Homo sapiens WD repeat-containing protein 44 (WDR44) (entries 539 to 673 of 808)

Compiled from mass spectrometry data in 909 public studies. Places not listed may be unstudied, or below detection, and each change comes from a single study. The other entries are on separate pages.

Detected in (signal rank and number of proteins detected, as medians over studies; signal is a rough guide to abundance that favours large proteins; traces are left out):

  KG-1 cells [rank 3700 of 6000 (1 study)]
  A549-ACE2 cells (Homo sapiens with Severe acute respiratory syndrome-related coronavirus) [rank 3600 of 5700 (1 study)]
  pelvis [rank 3600 of 5400 (1 study)]
  OV81.2 cells [rank 4100 of 7200 (1 study)]
  HEL cells [rank 3600 of 5500 (1 study)]
  exocrine pancreas [rank 4000 of 6700 (1 study)]
  U1 cells (Homo sapiens with Human immunodeficiency virus 1) [rank 3900 of 6400 (1 study)]
  THP-1 cells [rank 3800 of 6000 (7 studies, 1900 to 4500)]
  iPSC-derived endothelial cells [rank 4000 of 6700 (1 study)]
  skin tumor [rank 4000 of 6500 (1 study)]
  cultured adipocytes [rank 3800 of 6000 (1 study)]
  fibroblasts (Homo sapiens with Human betaherpesvirus 5) [rank 4100 of 6900 (1 study)]
  pancreatic stroma [rank 3600 of 5300 (1 study)]
  myocardium [rank 3800 of 6000 (1 study)]
  AMO-1 cells [rank 3700 of 5300 (1 study)]
  BLM cells [rank 4400 of 7700 (1 study)]
  A549 cells (Homo sapiens with Human adenovirus C serotype 5) [rank 3900 of 5600 (1 study)]
  pancreas [rank 4100 of 6200 (1 study)]
  iPSC-derived cardiac cells [rank 4300 of 6800 (1 study)]
  jejunal mucosa [rank 4200 of 6400 (1 study)]
  293T cells (Homo sapiens with Severe acute respiratory syndrome coronavirus 2) [rank 4600 of 7600 (1 study)]
  MV4-11 cells [rank 4400 of 6700 (5 studies, 1900 to 4700)]
  jejunal enteroids [rank 4400 of 6700 (1 study)]
  EBC-1 cells [rank 4600 of 7100 (1 study)]
  SW1463 cells [rank 5100 of 8600 (1 study)]

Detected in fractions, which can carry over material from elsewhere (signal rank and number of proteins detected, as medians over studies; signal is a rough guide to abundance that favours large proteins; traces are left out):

  hippocampus, lysis buffer extract [rank 200 of 4300 (1 study)]
  plasma cells, cell surface [rank 330 of 3500 (1 study)]
  platelets, secretome [rank 270 of 1900 (1 study)]
  fibroblasts, cytosol [rank 530 of 6100 (1 study)]
  fibroblasts, cytosol (Homo sapiens with Murine respirovirus) [rank 530 of 5900 (1 study)]
  hippocampus, RIPA buffer extract [rank 510 of 4200 (1 study)]
  cerebral cortex, synaptoneurosomes [rank 810 of 5400 (1 study)]
  iPSC-derived astrocytes, culture medium [rank 640 of 3100 (1 study)]
  spinal cord, synaptoneurosomes [rank 930 of 5500 (1 study)]
  K562 cells, NP-40-soluble fraction [rank 970 of 5400 (1 study)]
  retina, lysis buffer extract [rank 880 of 4400 (1 study)]
  HEK293 cells, cytosol [rank 960 of 3500 (1 study)]
  engineered vascular tissue, ECM-enriched extract (guanidine) [rank 1700 of 7800 (1 study)]
  Huh7 cells, cytoplasm [rank 1600 of 5700 (1 study)]
  engineered vascular tissue, soluble extract [rank 2000 of 8100 (1 study)]
  angular gyrus, sarkosyl-insoluble fraction [rank 2200 of 7500 (1 study)]

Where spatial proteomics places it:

  cytosol [U2OS cells, Flp-In 293 cells, SGBS preadipocytes, iNeurons, iPSC-CMs, CFBE41o- cells, A549 cells]

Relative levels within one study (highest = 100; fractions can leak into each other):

  pleura cancer cell lines 100, thyroid cancer cells 97, kidney cancer cell lines 79, breast cancer cell lines 77, down to soft tissue cancer cell lines 36
  HCC1143 cells 100, BT-20 cells 86, HCC1419 cells 58, HCC38 cells 52, down to CAL-51 cells 32
  MDA-MB-231 cells 100, MDA-MB-468 cells 84, BT-549 cells 72, MDA-MB-453 cells 67, down to HCC1599 cells 46
  liver sinusoidal endothelial cells 100, Kupffer cells 67, hepatic stellate cells 62, hepatocytes 11
  foreskin fibroblasts 100, induced pluripotent stem cells 65, embryoid bodies 36
  SET-2 cells 100, HEL92.1.7 cells 87, UT-7 cells 69, OCI-AML3 cells 57, down to HL-60 cells 15
  TALL-104 cells 100, SUP-B15 cells 76, CCRF-HSB-2 cells 70, Kasumi-10 cells 67, down to 697 cells 31
  COR-L24 cells 100, TT cells 62, KYSE-270 cells 16, SU.86.86 cells 3
  HEK293T cells 100, SK-N-AS cells 58, CAL-33 cells 45, Jurkat cells 41
  stromal vascular fraction 100, white adipose tissue 70, adipocytes 44
  HEK293T cells 100, RPE1 cells 79, HCT116 cells 54, U2OS cells 32
  SNU-182 cells 100, SNU-387 cells 67, HLE cells 65, HLF cells 52, down to HepG2 cells 14
  NCI-H1975 cells 100, K562 cells 72, LPS141 cells 66, MCF7 cells 54, down to SK-MEL-147 cells 16
  AsPC-1 cells 100, PANC-1 cells 94, MIA PaCa-2 cells 55, HPAC cells 35, down to SW1990 cells 19
  GAMG cells 100, HEK293 cells 90, K562 cells 68, A549 cells 66, down to LNCaP cells 15
  SNU-182 cells 100, SNU-387 cells 67, HLE cells 65, PH5CM-LTb1 cells 56, down to HepG2 cells 14
  CaOV3 cells 100, A2780 cells 66, JHOC-5 cells 64, SK-OV-3 cells 60, down to IGROV1 cells 27
  K562 cells 100, MOLM-16 cells 89, NOMO-1 cells 25
  fractions of HEK293T cells: whole 100, microsomes 61, SEC61b-positive ER membrane vesicles 38

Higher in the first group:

  BT-549 triple-negative breast cancer cells vs non-tumorigenic MCF-10A cells [human BT-549 breast cancer cells vs human MCF-10A breast epithelial cells]: 1.9x (n=9)
  SARS-CoV-2 infection (24 h) vs mock [human Calu-3 cells]: 1.8x (n=3)
  cortical organoids (IDMA medium) vs undifferentiated iPSCs [10-week cortical organoids differentiated from human induced pluripotent stem cells vs human induced pluripotent stem cells (UCLiOO017-A-1 line)]: 1.7x (n=3)
  cortical organoids (BrainPhys medium) vs undifferentiated iPSCs [10-week cortical organoids differentiated from human induced pluripotent stem cells vs human induced pluripotent stem cells (UCLiOO017-A-1 line)]: 1.7x (n=3)
  Plasmax vs DMEM culture medium [human CRL-1620 brain cancer cells]: quantified only in Plasmax (n=3)
  Plasmax vs EMEM culture medium [human CRL-1620 brain cancer cells]: quantified only in Plasmax (n=3)
  conversion into adipocyte-like cells vs non-converted fibroblasts [normal human dermal fibroblasts cultured in vitro]: 2.4x (n=6)
  90 days of differentiation vs undifferentiated stem cells [human neocortex-derived neuroepithelial stem cell cultures]: 1.7x (n=3)
  120 days of differentiation vs undifferentiated stem cells [human neocortex-derived neuroepithelial stem cell cultures]: 1.7x (n=2)
  neoplastic parenchyma vs histologically healthy acinar parenchyma [microdissected parenchymal regions of pancreas from pancreatic ductal adenocarcinoma patients]: 1.7x (n=9)
  5 µM FRB44 vs untreated [patient-derived GNS166 glioma stem cells cultured as adherent neural stem cell cultures]: 1.6x (n=4)
  5 µM FRB56 vs untreated [patient-derived GNS166 glioma stem cells cultured as adherent neural stem cell cultures]: 1.7x (n=4)
  HNF4A DNA-binding domain deletion vs wild type, at day 16 [immature hepatocytes (day 16 of differentiation) derived from human embryonic stem cells]: 1.6x (n=4)
  day 7 vs day 0 of differentiation [human imBMEP-A immortalized bone marrow erythroid progenitor cells]: 4.6x (n=8)
  replicative senescent vs proliferative [NP-40-insoluble fraction of human IMR90 lung fibroblasts]: 1.5x (n=4)
  TNFα and IL-1β stimulation (14 days) vs unstimulated [small extracellular vesicles from the supernatant of human iPSC-derived astrocytes]: 1.8x (n=5)
  day 4 of differentiation vs day 0 iPSCs [human Ff-I01 iPSCs differentiated into hepatocyte-like cells in 2D culture]: 2x (n=2)
  apical-out suspension culture vs Matrigel culture, both in differentiation medium for 6 days [human jejunal enteroids derived from adult stem cells]: 1.7x (n=4)
  ATP6V1E1 knockdown vs non-targeting control [lysosomes isolated by Lyso-IP from human K562 CRISPRi cells (total lysosomal extract)]: 1.7x (n=3)
  10 nM R1881 vs ethanol vehicle [human LNCaP cells grown in charcoal-stripped serum medium]: 1.5x (n=3)
  day 15 of differentiation vs day 0, wild type [human LUHMES cells differentiated towards neurons in culture]: quantified only in WT day 15 (n=3)
  TGF-β1 (10 days) vs untreated [human MCF10A cells]: 1.5x (n=2)
  FGF2 (24 h) vs control [human MCF-7 breast cancer cells]: 1.6x (n=3)
  STARD7 shRNA knockdown vs control shRNA [human MCF7 breast cancer cells]: 1.8x (n=3)
  long-term estrogen-deprived (LTED) vs parental, both serum-starved and unstimulated [human MCF7 breast cancer cells]: 2.1x (n=3)
  long-term estrogen-deprived (LTED) cells in their own estrogen-free medium vs parental cells in normal medium [human MCF7 breast cancer cells]: 2.1x (n=3)
  long-term estrogen deprivation vs parental regular medium [human MCF7 breast cancer cells]: 2x (n=3)
  palbociclib (7 days) vs DMSO, in serum-containing medium [human MDA-MB-231 breast cancer cells]: 1.4x (n=2)
  MDA-MB-231 triple-negative breast cancer cells vs non-tumorigenic MCF-10A cells [human MDA-MB-231 breast cancer cells vs human MCF-10A breast epithelial cells]: 4.4x (n=9)
  radioresistant vs parental (radiosensitive) [human MDA-MB-231 triple-negative breast cancer cells]: 1.7x (n=3)
  PC3 prostate cancer cells vs benign RWPE-1 cells, both in MEM [human PC3 prostate cancer cells vs human RWPE-1 benign prostate epithelial cells]: 1.8x (n=3)
  day 8 vs day 0 of neuronal induction, 2D culture [human ReNcell neural stem cells differentiated into neurons]: 1.7x (n=2)
  day 18 vs day 0 of neuronal induction, 2D culture [human ReNcell neural stem cells differentiated into neurons]: 1.5x (n=2)
  FT671 vs DMSO, undifferentiated [human SH-SY5Y neuroblastoma cells]: 1.9x (n=3)
  retinoic acid then retinoic acid plus TPA in 10% FBS for 6 days vs undifferentiated [human SH-SY5Y neuroblastoma cells]: 2x (n=3)
  retinoic acid then retinoic acid plus TPA in 3% FBS for 6 days vs undifferentiated [human SH-SY5Y neuroblastoma cells]: 1.9x (n=3)
  500 nM decitabine vs untreated [human SKOV3-IP1 ovarian cancer cells]: 1.8x (n=3)
  MZ1-resistant vs parental [human SUM159 breast cancer cells]: 1.6x (n=4)
  etoposide-resistant WERI-ETOR vs parental WERI-RB1 [human WERI-RB1 retinoblastoma cells]: 2x (n=5)

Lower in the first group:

  EBV infection (4 days) vs uninfected [primary B cells isolated from human peripheral blood and cultured]: 2.3x (n=3)
  EBV infection (7 days) vs uninfected [primary B cells isolated from human peripheral blood and cultured]: 2.4x (n=3)
  EBV infection (14 days) vs uninfected [primary B cells isolated from human peripheral blood and cultured]: 2.3x (n=3)
  EBV infection (28 days) vs uninfected [primary B cells isolated from human peripheral blood and cultured]: 1.9x (n=3)
  rosiglitazone vs solvent control [adipocytes differentiated in culture from stromal vascular fraction cells of human subcutaneous adipose tissue]: 1.7x (n=7)
  embryoid bodies vs iPSCs [embryoid bodies differentiated from human hi12 iPSCs vs human hi12 induced pluripotent stem cells]: 1.8x (n=3)
  embryoid body differentiation vs undifferentiated stem cells [embryoid bodies differentiated from human H9 embryonic stem cells vs human H9 embryonic stem cells]: 1.5x (n=3)
  embryoid body differentiation vs undifferentiated stem cells [embryoid bodies differentiated from human HS980 embryonic stem cells vs human HS980 embryonic stem cells]: 1.5x (n=3)
  Barrett's esophagus vs normal esophagus [esophageal biopsies from humans]: 1.6x (n=5)
  invasive carcinoma vs FOXJ1-negative epithelium [laser-microdissected epithelial cells from human fallopian tube lesions and high-grade serous carcinoma]: 1.5x (n=6)
  AIFM1 knockout vs wild type [AIFM1 complex size-exclusion fractions (100-200 kDa) of lysates from human HEK293T cells]: 1.9x (n=4)
  MG132 vs DMSO in complete medium [human HEK293T cells]: 1.7x (n=4)
  MLN4924 vs DMSO in complete medium [human HEK293T cells]: 1.7x (n=4)
  MG132 vs DMSO in cysteine-free medium [human HEK293T cells]: 2x (n=4)
  MLN4924 vs DMSO in cysteine-free medium [human HEK293T cells]: 1.8x (n=4)
  HNF4A SUMO consensus motif mutant (K365R, D367A) vs wild type, at day 9 [hepatic progenitor cells (day 9 of differentiation) derived from human embryonic stem cells]: 2.4x (n=4)
  DMAG-17 (3 days) vs untreated [proliferative early-passage human IMR90 lung fibroblasts]: 1.6x (n=3)
  day 2 vs day 0 of neuronal differentiation [H9 human embryonic stem cells differentiating into induced neurons by NGN2 induction]: 1.4x (n=2)
  day 4 vs day 0 of neuronal differentiation [H9 human embryonic stem cells differentiating into induced neurons by NGN2 induction]: 1.9x (n=2)
  day 6 vs day 0 of neuronal differentiation [H9 human embryonic stem cells differentiating into induced neurons by NGN2 induction]: 1.9x (n=2)
  day 8 vs day 0 of neuronal differentiation [H9 human embryonic stem cells differentiating into induced neurons by NGN2 induction]: 1.6x (n=2); this study has 2 more such comparisons
  aneurysm tissue without thrombus vs control aorta [infrarenal abdominal aorta tissue from human adults]: 2.7x (n=5)
  day 3 of neuronal differentiation vs undifferentiated iPSCs [human KOLF2.1J iPSCs differentiated into neurons in culture]: 2.6x (n=5)
  day 7 of neuronal differentiation vs undifferentiated iPSCs [human KOLF2.1J iPSCs differentiated into neurons in culture]: 1.5x (n=5)
  day 3 vs day 0 of doxycycline-induced NGN3 differentiation [human NGN3-inducible iPSC-derived neurons (NGN3m line) differentiated in culture]: 1.8x (n=3)
  day 5 vs day 0 of doxycycline-induced NGN3 differentiation [human NGN3-inducible iPSC-derived neurons (NGN3m line) differentiated in culture]: 2.6x (n=3)
  day 7 of differentiation vs day 0 iPSCs [human Ff-I01 iPSCs differentiated into hepatocyte-like cells in 2D culture]: 1.4x (n=3)
  day 9 of differentiation vs day 0 iPSCs [human Ff-I01 iPSCs differentiated into hepatocyte-like cells in 2D culture]: 1.6x (n=3)
  day 11 of differentiation vs day 0 iPSCs [human Ff-I01 iPSCs differentiated into hepatocyte-like cells in 2D culture]: 2.1x (n=3)
  day 13 of differentiation vs day 0 iPSCs [human Ff-I01 iPSCs differentiated into hepatocyte-like cells in 2D culture]: 2.2x (n=3); this study has 2 more such comparisons
  imatinib-resistant ImR vs parental K562, both drug-free [human K562 chronic myeloid leukemia cells and their imatinib-resistant derivative ImR]: 1.5x (n=4)
  LNCaP prostate cancer cells vs benign RWPE-1 cells, both in MEM [human LNCaP prostate cancer cells vs human RWPE-1 benign prostate epithelial cells]: 2.3x (n=3)
  100 nM crenolanib vs DMSO control [human MOLM-14 acute myeloid leukemia cells]: 1.6x (n=3)
  500 nM brequinar (7 days) vs DMSO [human PaTu-8902 pancreatic cancer cells]: 1.3x (n=3)
  5 uM brequinar (7 days) vs DMSO [human PaTu-8902 pancreatic cancer cells]: 1.3x (n=3)